**Proteins co-purifying with HA-tagged apolipoprotein E from HCV-replicating human Huh-7.5 hepatoma cells (HC buffer)**

Apolipoprotein E (ApoE) is a host lipoprotein component that hepatitis C virus (HCV) incorporates into its lipid-rich particles and needs for infectious virus production. Huh-7.5 cells stably expressing HA-tagged ApoE were transfected with RNA of the infectious HCV Jc1 strain, and ApoE complexes were captured with anti-HA antibody 48 hours later. Anti-HA pull-downs from parental Huh-7.5 cells carrying the same virus served as the background control. This experiment used one of two lysis and immunoprecipitation buffer conditions, labelled HC.

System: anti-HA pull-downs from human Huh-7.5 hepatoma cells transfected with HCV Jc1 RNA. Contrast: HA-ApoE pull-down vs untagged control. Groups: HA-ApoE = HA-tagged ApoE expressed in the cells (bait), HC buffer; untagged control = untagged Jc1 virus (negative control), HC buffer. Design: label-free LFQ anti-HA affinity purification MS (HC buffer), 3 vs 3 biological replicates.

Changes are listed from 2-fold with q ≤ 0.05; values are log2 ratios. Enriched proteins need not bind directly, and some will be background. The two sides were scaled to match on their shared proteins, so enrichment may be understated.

Of 2716 proteins tested, 5 were enriched.

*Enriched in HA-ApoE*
Gene name	Protein id	Protein name	Log2 fold change	Replicates agreeing
VDAC1	P21796	Non-selective voltage-gated ion channel VDAC1	+7.4	3/3
TOMM40	O96008	Mitochondrial import receptor subunit TOM40 homolog	+5.8	3/3
VDAC2	P45880	Non-selective voltage-gated ion channel VDAC2	+3.1	3/3
VDAC3	Q9Y277	Non-selective voltage-gated ion channel VDAC3	+3.0	3/3
FBXO2	Q9UK22	F-box only protein 2	+2.9	3/3

Three voltage-dependent anion channels (VDAC1, VDAC2, VDAC3) and the import receptor TOMM40 are all outer mitochondrial membrane proteins, so the ApoE pull-down picks up a coherent mitochondrial outer-membrane set. FBXO2 is an F-box protein that recognises glycoproteins. The tagged and control cells are a stably transduced line and its parent, so minor line differences could add to the enrichment.